## Doxycycline-induced ZNF746 expression in human SH-SY5Y neuroblastoma cells: targeted NRF2-pathway panel

SH-SY5Y neuroblastoma cells carrying a doxycycline-inducible ZNF746 (PARIS) transgene were induced with doxycycline or left uninduced. ZNF746 is a KRAB zinc-finger transcriptional repressor, normally degraded via parkin, that accumulates in Parkinson's disease. It has been proposed to associate with NRF2 and its partner MAFG and to repress NRF2-driven transcription. A targeted panel of NRF2-pathway proteins was measured.

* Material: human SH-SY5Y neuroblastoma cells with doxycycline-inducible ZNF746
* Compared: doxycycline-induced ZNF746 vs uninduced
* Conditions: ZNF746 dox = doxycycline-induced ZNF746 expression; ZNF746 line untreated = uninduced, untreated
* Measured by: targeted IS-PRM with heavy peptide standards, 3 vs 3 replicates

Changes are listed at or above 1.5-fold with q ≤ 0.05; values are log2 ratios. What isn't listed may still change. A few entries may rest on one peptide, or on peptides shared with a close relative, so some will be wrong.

Of 64 proteins compared, 2 were higher and none lower in “ZNF746 dox” than in “ZNF746 line untreated”.

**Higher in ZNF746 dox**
ZNF746: +5.2, 3/3 agree, q=4e-06; NR2F6: +0.8, 3/3 agree, q=0.0002.

Besides the induced ZNF746 itself, the orphan nuclear receptor NR2F6 also increases.